# Lipe Hormone-sensitive lipase, Mus musculus [P54310]

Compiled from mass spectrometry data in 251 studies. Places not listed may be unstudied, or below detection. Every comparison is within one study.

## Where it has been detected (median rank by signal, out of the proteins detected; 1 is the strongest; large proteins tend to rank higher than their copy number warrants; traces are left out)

• gonadal adipose tissue — #100 of 6400 (1 study)
• gonadal white adipocytes — #120 of 7600 (1 study)
• adipose tissue — #120 of 6500 (1 study)
• subcutaneous white adipose tissue — #120 of 6100 (3 studies, 67 to 130)
• subcutaneous adipose tissue — #130 of 6200 (2 studies, 88 to 180)
• epididymal white adipose tissue — #130 of 4800 (5 studies, 70 to 630)
• visceral adipose tissue — #160 of 6300 (2 studies, 120 to 210)
• brown adipose tissue — #200 of 3800 (12 studies, middle half 140 to 230)
• spinal cord macrophages — #360 of 8400 (1 study)
• 3T3-L1 adipocytes — #220 of 2200 (1 study)
• gonadal white adipose tissue — #520 of 1000 (1 study)
• sperm — #1100 of 4200 (3 studies, 630 to 1100)
• mammary xenograft tumor (Homo sapiens with Mus musculus) — #1700 of 8100 (1 study)
• back skin — #1200 of 3600 (1 study)
• aorta — #1300 of 4200 (2 studies, 910 to 1800)
• tendon — #1200 of 3600 (1 study)
• skeletal muscle fibers — #900 of 1800 (1 study)
• heart left ventricle — #1500 of 5000 (3 studies, 880 to 1700)
• bone marrow neutrophils — #1400 of 4100 (2 studies, 1200 to 1600)
• induced regulatory T cells — #1400 of 3800 (1 study)
• primary neurons — #2100 of 9200 (1 study)
• diaphragm — #1800 of 6100 (1 study)
• rectus femoris muscle — #1200 of 2700 (1 study)
• right atrium — #1700 of 5500 (2 studies, 1200 to 2200)
• testis — #1800 of 5500 (6 studies, 1500 to 5700)
• Hoxb8-derived neutrophils — #1500 of 3900 (1 study)
• ileum — #2000 of 6100 (1 study)
• MutuDC cells — #2100 of 6400 (1 study)
• soleus muscle — #1800 of 4500 (6 studies, 1200 to 2500)
• sciatic nerve — #2200 of 6700 (4 studies, 1800 to 2700)
• B cells — #2200 of 6800 (2 studies, 1800 to 2600)
• thymus — #2400 of 7900 (2 studies, 1200 to 3600)
• skeletal muscle — #1700 of 3800 (9 studies, middle half 1600 to 2200)
• bone marrow-derived dendritic cells — #1600 of 3200 (1 study)
• lung neutrophils — #1800 of 4200 (1 study)
• left atrium — #2000 of 5300 (2 studies, 1300 to 2800)
• small intestine — #2200 of 6000 (2 studies)
• muscle — #1700 of 3500 (2 studies, 1600 to 1700)
• bone marrow monocytes — #1800 of 4100 (1 study)
• cecum — #1900 of 4200 (1 study)
• intestine — #2500 of 7600 (3 studies, 2500 to 4100)
• thoracic aorta — #2600 of 7900 (1 study)
• paw skin — #2500 of 6900 (2 studies, 1800 to 3200)
• preosteoclasts — #2200 of 5600 (1 study)
• lung — #2400 of 6000 (16 studies, middle half 2300 to 2900)
• lymph node fibroblastic reticular cells — #1600 of 2800 (1 study)
• peripheral nerve — #1700 of 2900 (1 study)
• pluripotent stem cells — #2700 of 7000 (1 study)
• AML cells — #2400 of 5600 (1 study)
• submandibular gland — #2000 of 3900 (1 study)
• heart — #2200 of 4700 (15 studies, middle half 1900 to 2700)
• blood myeloid cells — #2500 of 6000 (1 study)
• cardiomyocytes — #2500 of 5800 (2 studies, 2200 to 2800)
• activated B cells — #2900 of 7800 (2 studies, 2100 to 3700)
• synovial fluid cells — #1800 of 3100 (1 study)
• N9 microglia — #2700 of 6300 (1 study)
• bone marrow — #2900 of 7600 (2 studies)
• spleen B cells — #2600 of 5900 (2 studies, 2400 to 2800)
• Th17 cells — #1900 of 3100 (1 study)
• brain endothelial cells — #2500 of 5500 (3 studies, 2100 to 4300)
• right ventricle — #2500 of 4900 (3 studies, 1600 to 2700)
• mast cells — #2900 of 6600 (1 study)
• left ventricle — #2500 of 4900 (4 studies, 2000 to 3100)
• spleen — #3300 of 8100 (7 studies, 2300 to 4000)
• neuroblastoma tumor — #3400 of 8200 (2 studies, 3000 to 3700)
• microglia — #3000 of 6700 (6 studies, 610 to 6100)
• colon — #3000 of 6100 (6 studies, 1800 to 5100)
• BMA3.1A7 cells — #2800 of 5500 (1 study)
• cortical neurons (Mus musculus with West Nile virus) — #2700 of 4800 (1 study)
• gastrocnemius muscle — #2700 of 4700 (2 studies, 2500 to 2800)
• cytotoxic T cells — #3200 of 6800 (2 studies, 2800 to 3600)
• glomeruli — #3900 of 9700 (1 study)
• immortalized macrophages — #2800 of 4900 (1 study)
• ovary — #3300 of 6900 (2 studies, 2300 to 4300)
• lung tumor — #3000 of 5500 (1 study)
• retina — #3300 of 6700 (2 studies, 1800 to 4900)
• RAW264.7 cells — #3100 of 5700 (2 studies, 3000 to 3200)
• cultured microglia — #3500 of 7000 (1 study)
• peritoneal macrophages — #3400 of 6800 (1 study)
• small intestine epithelium — #2900 of 4900 (1 study)
• sublingual gland — #2700 of 3900 (1 study)
• immortalized bone marrow-derived macrophages — #3200 of 5400 (2 studies, 2800 to 3600)
• bone marrow-derived macrophages — #3500 of 6300 (5 studies, 2500 to 4100)
• cortical astrocytes — #3600 of 6500 (1 study)
• kidney — #3400 of 5900 (11 studies, middle half 2600 to 3700)
• striatum — #3700 of 7000 (2 studies, 3400 to 4100)
• Th2 cells — #3800 of 7200 (1 study)
• kidney glomerulus — #4300 of 8800 (1 study)
• marginal zone B cells — #3200 of 4900 (1 study)
• splenic marginal zone B cells — #3200 of 4900 (1 study)
• cortex — #3800 of 6700 (1 study)
• Hepa 1-6 cells — #4100 of 7800 (1 study)
• embryonic stem cells — #4000 of 7200 (3 studies, 2100 to 4300)
• splenic red pulp macrophages — #3700 of 6400 (1 study)
• stomach — #4100 of 7700 (3 studies, 4000 to 5300)
• liver — #3800 of 6400 (31 studies, middle half 3200 to 4100)
• forebrain — #4100 of 7600 (1 study)
• pancreas — #4100 of 7400 (2 studies, 4000 to 4100)
• skin fibroblasts — #3500 of 5400 (1 study)
• proximal colon — #3600 of 5900 (1 study)
• lymph node T cells — #4000 of 7000 (1 study)
• hippocampus — #4000 of 7300 (4 studies, 3500 to 5000)
• cortical neurons — #4000 of 6700 (2 studies, 3400 to 4600)
• distal colon — #3800 of 6000 (1 study)
• J774A.1 cells — #3800 of 5900 (1 study)
• midbrain — #3500 of 5100 (1 study)
• blood progenitor cells — #4500 of 8300 (1 study)
• brain — #4300 of 7600 (8 studies, middle half 3800 to 4900)
• kidney tubules — #3900 of 6100 (2 studies, 3800 to 4000)
• thalamus — #4700 of 8800 (1 study)
• bone marrow inflammatory monocytes — #4200 of 6700 (1 study)
• spermatogonia — #4400 of 7300 (1 study)
• NSC-34 cells — #4100 of 6300 (1 study)
• IMG microglial cells — #4600 of 7700 (2 studies, 4400 to 4800)
• hepatocytes — #4600 of 7700 (2 studies, 4500 to 4800)
• CD4+ T cells — #4700 of 7200 (4 studies, 4500 to 5200)
• T cells — #4900 of 7400 (1 study)
• large intestine — #4800 of 7300 (1 study)
• CD8+ T cells — #5100 of 7800 (2 studies, 4800 to 5500)
• MIN6 cells — #5500 of 8300 (1 study)
• BV-2 cells — #5500 of 8100 (1 study)

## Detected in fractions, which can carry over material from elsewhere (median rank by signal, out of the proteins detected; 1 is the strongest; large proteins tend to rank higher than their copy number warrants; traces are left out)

• gonadal white adipocytes, culture medium — #540 of 6900 (1 study)
• brown adipose tissue, mitochondria — #250 of 1200 (5 studies, 220 to 570)
• brown adipocytes, mitochondria — #580 of 3200 (1 study)
• intestine, integral membranes — #550 of 1900 (1 study)
• bone marrow, cytoplasm — #1400 of 7300 (1 study)
• hippocampus, cytosol — #1400 of 7800 (1 study)
• heart, membranes — #1200 of 4900 (1 study)
• cerebral cortex, cytosol — #1600 of 8200 (1 study)
• heart left ventricle, soluble fraction — #1400 of 5500 (1 study)
• cerebral cortex, synaptosomes — #1900 of 8100 (1 study)
• hippocampus, synaptosomes — #1900 of 8100 (1 study)

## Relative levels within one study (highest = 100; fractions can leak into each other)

• cultured microglia 100, microglia 97, BV-2 cells 24
• kidney 100, liver 66, brain 48
• gonadal adipose tissue 100, subcutaneous white adipose tissue 80, small intestine 3, lung 2, down to liver 1
• sciatic nerve 100, paw skin 87, dorsal spinal cord 20, dorsal root ganglion 13

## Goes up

• angiotensin II infusion vs saline [aorta segments of adult male Ldlr-/- mice]: 2.3-fold (n=48)
• adenine-induced chronic kidney disease vs control diet, both vehicle-treated [tibial bone marrow of adult male C57BL/6JCrl mice]: 1.7-fold (n=5)
• Zbed6 knockout vs wild type [C2C12 mouse myoblast cells]: 2.1-fold
• DSS colitis day 10 vs healthy [decellularized extracellular matrix of colon from mice]: 1.8-fold (n=5)
• treated vs untreated [distal colon of mice]: 1.6-fold (n=8)
• day 4 neutrophils vs day 0 progenitors, control cells [neutrophils differentiated from mouse Hoxb8 cells for 4 days vs mouse Hoxb8 cell-derived progenitors, before differentiation]: 16-fold (n=3)
• differentiated enterocyte-like state (Wnt inhibition with IWP-2) vs crypt-like state (Wnt stimulation with CHIR99021) [mini-gut organoids grown from mouse Lgr5+ intestinal stem cells in Matrigel]: 12-fold (n=3)
• differentiated (Wnt inhibition, IWP-2) vs crypt-like (Wnt stimulation, CHIR99021) [mini-gut organoids grown in Matrigel from mouse Lgr5+ intestinal stem cells]: 12-fold (n=3)
• 4-OHT-induced Cdk8 deletion (Cdk8/19 knockout) vs ethanol vehicle [small intestinal organoids from VillinCreER T2 Cdk8 flox/flox Cdk19 knockout mice]: 2.6-fold (n=3)
• 4 weeks vs 1 week of age [kidney of C57BL/6J mice]: 3-fold (n=10)
• sepsis-associated acute kidney injury vs sepsis without kidney injury, both 24 h after LPS [kidney of adult male C57BL/6 mice]: 1.6-fold (n=6)
• high-fat diet and L-NAME vs standard chow diet [left ventricle of adult mice]: 1.9-fold (n=5)
• high-fat diet, L-NAME and chronic hypoxia vs standard chow diet [left ventricle of adult mice]: 2.2-fold (n=5)
• 450 mOsm/l medium vs 350 mOsm/l control, both at 37 °C [quiescent primary lung fibroblasts from mice, grown to confluence in culture]: 1.4-fold (n=2)
• tirapazamine-resistant subline (kept in 5 µM tirapazamine) vs parental line [mouse MH22a hepatoma cells]: 1.5-fold (n=3)
• 14-week-old vs 4-week-old females [sciatic nerve of C57BL/6J mice]: 1.6-fold (n=3)
• CAG-TFAM overexpression vs control [skeletal muscle of C57BL/6N mice]: 2.1-fold (n=4)
• early pachytene vs zygotene spermatocytes [sorted male germ cells from mouse testis]: 2.1-fold (n=3)
• 4 weeks vs 1 week of age [spleen of C57BL/6J mice]: 2.1-fold (n=10)

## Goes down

• Lactobacillus reuteri lysate vs untreated, day 8 of differentiation [3T3-L1 adipocytes differentiated in culture]: 2.9-fold (n=4)
• LPS + IL-4 stimulation vs naive [primary B cells from mouse lymph nodes, activated in culture]: 1.7-fold (n=3)
• activated vs naive [primary B cells from mouse lymph nodes]: 5.7-fold (n=3)
• LPS and IL-4 (24 h) vs naive [CD19+ B cells sorted from lymph nodes of adult C57BL/6 mice]: 1.9-fold (n=3)
• anti-CD40 (40 h) vs naive [B cells purified from lymph nodes of adult C57BL/6 mice]: 1.5-fold (n=3)
• anti-CD40 + IL-4 (40 h) vs naive [B cells purified from lymph nodes of adult C57BL/6 mice]: 1.8-fold (n=3)
• anti-IgM (40 h) vs naive [B cells purified from lymph nodes of adult C57BL/6 mice]: 2.2-fold (n=3)
• anti-IgM + anti-CD40 (40 h) vs naive [B cells purified from lymph nodes of adult C57BL/6 mice]: 2.2-fold (n=3); this study has 2 more such comparisons
• midostaurin (100 nM, 24 h) vs untreated [subcellular fractions of mouse Ba/F3 cells expressing FLT3-ITD in the juxtamembrane domain]: quantified only in JMD F2 untreated (n=3)
• bispecific anti-sclerostin/DKK1 antibody vs vehicle, in chronic kidney disease mice [tibial bone marrow of adult male C57BL/6JCrl mice]: 1.6-fold (n=5)
• cold (6 °C) for 24 h vs thermoneutrality (30 °C) [crude mitochondrial fraction from brown adipose tissue of adult mice]: 2.8-fold (n=3)
• cold (6 °C) for 3 days vs thermoneutrality (30 °C) [crude mitochondrial fraction from brown adipose tissue of adult mice]: 6.5-fold (n=3)
• cold (6 °C) for 7 days vs thermoneutrality (30 °C) [crude mitochondrial fraction from brown adipose tissue of adult mice]: 2.3-fold (n=3)
• late G1 (high phospho-Rb) vs G0/early G1 (low phospho-Rb) [activated OT-1 CD8 T cells expanded in culture from mouse lymph nodes, fixed and sorted by cell cycle phase]: 1.5-fold (n=3)
• 48 h of epiblast-like cell induction vs untreated [mouse embryonic stem cells (E14TG2a) differentiated towards epiblast-like cells]: 2.3-fold (n=4)
• 72 h of epiblast-like cell induction vs untreated [mouse embryonic stem cells (E14TG2a) differentiated towards epiblast-like cells]: 2.4-fold (n=4)
• 8 weeks high-fat diet vs 8 weeks regular chow [epididymal visceral white adipose tissue of mice]: 5.9-fold (n=5)
• 4 weeks high-fat diet then 4 weeks chow vs 8 weeks regular chow [epididymal visceral white adipose tissue of mice]: 6.7-fold (n=5)
• medium from Atg7 knockout adipocytes vs medium from wild type adipocytes, both on high-fat diet [medium conditioned for 24 h by gonadal white adipose tissue adipocytes from high-fat-diet-fed mice]: 2.1-fold (n=4)
• heterozygous Chchd10 mutant knock-in vs wild type [heart tissue of mice]: 1.3-fold (n=4)
• cardiac-specific Cox10 knockout vs wild type [heart of young mice]: 1.3-fold (n=5)
• wild-type Citrobacter rodentium infection vs uninfected [intestinal epithelial cells isolated from the colon of mice]: 1.6-fold (n=2)
• Foxn1 overexpression vs GFP control, both in hypoxia [cultured mouse keratinocytes co-cultured with dermal fibroblasts]: 1.8-fold
• polypharmacy vs control, old males [left ventricle of old male C57BL/6JArc mice]: 1.6-fold (n=7)
• 32 °C vs 37 °C, both in 350 mOsm/l medium [quiescent primary lung fibroblasts from mice, grown to confluence in culture]: 1.6-fold (n=2)
• IL-4 and IL-33 vs untreated [cultured primary mouse mast cells]: 1.6-fold (n=4)
• low arginine vs normal arginine medium, both with GCN2iB [mouse MBEC4 brain microvascular endothelial cells]: 1.5-fold (n=3)
• Mov10l1 conditional knockout vs littermate control [testes of adult mice]: 28-fold (n=5)
• NHWD870 (4 mg/kg, 3 weeks) vs untreated [testis of six-week-old male C57 mice]: 1.4-fold (n=3)

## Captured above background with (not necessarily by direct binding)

• 10 µM sterculic acid vs vehicle, no LPS [streptavidin pull-downs of biotin-tetrazine clicked proteins from mouse DC2.4 dendritic cells]: 2.3-fold (n=3)
• 10 µM sterculic acid vs vehicle, both after 100 ng/mL LPS for 24 h [streptavidin pull-downs of biotin-tetrazine clicked proteins from mouse DC2.4 dendritic cells]: 2.5-fold (n=3)

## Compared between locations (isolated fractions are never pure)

• isolated brain endothelial cells vs full brain tissue [Mus musculus]: 2.3-fold higher (n=4)
• kidney vs brain [Mus musculus]: 2.1-fold higher (n=2)
• kidney vs liver, ZT4 [Mus musculus nuclear extract]: 1.6-fold higher (n=3)
• liver vs brain [Mus musculus]: 1.4-fold higher (n=2)
• lung vs liver, ZT7 [Mus musculus nuclear extract]: 2-fold higher (n=3)
• pDC vs cDC2 [Mus musculus]: 1.8-fold lower (n=4)
• tendon vs central muscle [soleus muscle of mice, dissected into parts]: 3.8-fold higher (n=4)
• tendon vs muscle-tendon junction [soleus muscle of mice, dissected into parts]: 3.8-fold higher (n=4)

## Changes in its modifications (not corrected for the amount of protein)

• S512 phosphorylation (P54310): insulin stimulation vs no insulin, both untreated [3T3-L1 adipocytes differentiated in culture from fibroblasts]: 2.1-fold lower (n=4)
• S512 phosphorylation (P54310): insulin (100 nM, 10 min) vs no insulin, in control cells [mouse 3T3-L1 adipocytes differentiated in culture]: 2.6-fold lower (n=6)
• S512 phosphorylation (P54310): insulin (100 nM, 10 min) vs no insulin, in dexamethasone-treated cells [mouse 3T3-L1 adipocytes differentiated in culture]: 4.6-fold lower (n=4)
• S512 phosphorylation (P54310): insulin (100 nM, 10 min) vs no insulin, in MPQ-treated cells [mouse 3T3-L1 adipocytes differentiated in culture]: 3.8-fold lower (n=4)
• S512 phosphorylation (P54310): insulin (100 nM, 10 min) vs no insulin, in antimycin A-treated cells [mouse 3T3-L1 adipocytes differentiated in culture]: 2.1-fold lower (n=4); this study has 4 more such comparisons
• S542 phosphorylation (P54310): chronic insulin vs untreated, both insulin-stimulated [mouse 3T3-L1 adipocytes differentiated in culture]: 1.9-fold lower (n=4)
• S542 phosphorylation (P54310): dexamethasone vs untreated, both insulin-stimulated [mouse 3T3-L1 adipocytes differentiated in culture]: 2.7-fold lower (n=4)
• S542 phosphorylation (P54310): dexamethasone vs untreated, both unstimulated [mouse 3T3-L1 adipocytes differentiated in culture]: 2.9-fold lower (n=4)
• S542 phosphorylation (P54310): TNF vs untreated, both unstimulated [mouse 3T3-L1 adipocytes differentiated in culture]: 2.2-fold lower (n=4)
• S559 phosphorylation (P54310): chronic insulin vs untreated, both insulin-stimulated [mouse 3T3-L1 adipocytes differentiated in culture]: 2-fold lower (n=4)
• S559 phosphorylation (P54310): long-acting glucagon analogue vs vehicle, chow diet [liver of mice]: 1.8-fold lower (n=4)
• S559 phosphorylation (P54310): long-acting glucagon analogue vs vehicle, wild type on high-fat diet [liver of mice]: 2.2-fold lower (n=4)
• S559 phosphorylation (P54310): 450 mOsm/l medium vs 350 mOsm/l control, both at 37 °C [quiescent primary lung fibroblasts from mice, grown to confluence in culture]: 1.9-fold higher (n=2)
• S559 phosphorylation (P54310): 32 °C vs 37 °C, both in 350 mOsm/l medium [quiescent primary lung fibroblasts from mice, grown to confluence in culture]: 1.5-fold lower (n=2)
• S559 phosphorylation (P54310): Fgfr2 lacking exon 18 overexpression vs GFP [mouse NMuMG mammary epithelial cells stably expressing the indicated construct]: 1.8-fold lower (n=4)
• S559 phosphorylation (P54310): Fgfr2 lacking exon 18 vs full-length Fgfr2 [mouse NMuMG mammary epithelial cells stably expressing the indicated construct]: 1.7-fold lower (n=4)
• S589 phosphorylation (P54310): dexamethasone vs untreated, both unstimulated [mouse 3T3-L1 adipocytes differentiated in culture]: 9.7-fold lower (n=4)
• S591 phosphorylation (P54310): dexamethasone vs untreated, both unstimulated [mouse 3T3-L1 adipocytes differentiated in culture]: 4.7-fold lower (n=4)
• S591 phosphorylation (P54310): TNF vs untreated, both unstimulated [mouse 3T3-L1 adipocytes differentiated in culture]: 4-fold lower (n=4)
• S595 phosphorylation (P54310): TNF vs untreated, both unstimulated [mouse 3T3-L1 adipocytes differentiated in culture]: 2.2-fold lower (n=4)
• S597 phosphorylation (P54310): insulin (100 nM, 10 min) vs no insulin, in dexamethasone-treated cells [mouse 3T3-L1 adipocytes differentiated in culture]: quantified only in dex insulin (n=4)
• S650 phosphorylation (P54310): insulin (100 nM, 10 min) vs no insulin, in chronic insulin-treated cells [mouse 3T3-L1 adipocytes differentiated in culture]: 4.8-fold lower (n=4)
• S650 phosphorylation (P54310): chronic insulin vs untreated, both insulin-stimulated [mouse 3T3-L1 adipocytes differentiated in culture]: 3.1-fold lower (n=4)
• S651 phosphorylation (P54310): BCNU and auranofin (2 h) vs untreated, both stimulated with insulin [3T3-L1 adipocytes differentiated in culture from fibroblasts]: 1.6-fold higher (n=4)
• S651 phosphorylation (P54310): insulin stimulation vs no insulin, both untreated [3T3-L1 adipocytes differentiated in culture from fibroblasts]: 4.3-fold lower (n=4)
• S651 phosphorylation (P54310): insulin (100 nM, 10 min) vs no insulin, in control cells [mouse 3T3-L1 adipocytes differentiated in culture]: 3.6-fold lower (n=6)
• S651 phosphorylation (P54310): insulin (100 nM, 10 min) vs no insulin, in chronic insulin-treated cells [mouse 3T3-L1 adipocytes differentiated in culture]: 5.3-fold lower (n=4)
• S651 phosphorylation (P54310): insulin (100 nM, 10 min) vs no insulin, in dexamethasone-treated cells [mouse 3T3-L1 adipocytes differentiated in culture]: 2.6-fold lower (n=4)
• S651 phosphorylation (P54310): insulin (100 nM, 10 min) vs no insulin, in TNF-treated cells [mouse 3T3-L1 adipocytes differentiated in culture]: 2.8-fold lower (n=4); this study has 4 more such comparisons
• S651 phosphorylation (P54310): enalapril and metoprolol vs saline, in sham-operated mice [left ventricle tissue of adult mice]: 4.3-fold lower (n=6)
• T511 phosphorylation (P54310): antimycin A vs untreated, both insulin-stimulated [mouse 3T3-L1 adipocytes differentiated in culture]: 20-fold higher (n=4)